Leukocyte surface antigen CD47 (CD47) in Bos taurus

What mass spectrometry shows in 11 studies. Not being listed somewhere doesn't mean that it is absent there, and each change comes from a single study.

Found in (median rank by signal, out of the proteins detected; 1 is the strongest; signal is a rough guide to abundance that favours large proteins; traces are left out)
milk somatic cells — rank 840 of 1500 (1 study)
myoblasts — rank 2100 of 4800 (1 study)
testis — rank 2200 of 4400 (1 study)
MDBK cells (Bos taurus with Caprine alphaherpesvirus 1) — rank 2000 of 3100 (1 study)
MDBK cells — rank 2000 of 3100 (1 study)
kidney — rank 2900 of 5200 (1 study)

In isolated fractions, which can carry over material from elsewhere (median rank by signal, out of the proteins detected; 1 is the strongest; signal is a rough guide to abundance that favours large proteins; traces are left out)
uterine fluid, extracellular vesicles — rank 150 of 2100 (1 study)
milk, extracellular vesicles — rank 89 of 500 (1 study)
rod outer segments, membranes — rank 290 of 2900 (1 study)
heart, mitochondria — rank 450 of 3500 (1 study)
seminal plasma, extracellular vesicles — rank 440 of 1800 (1 study)

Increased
conventional differentiation medium vs undifferentiated myoblasts in myoblast medium, in primary bovine myoblast lines derived from skeletal muscle and expanded in culture: 1.8x (n=2)

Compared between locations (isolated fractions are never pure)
outer cortex region 1 vs outer cortex region 2, in insoluble fraction of lens cortex fiber cells from bovine lenses: 3x lower (n=4)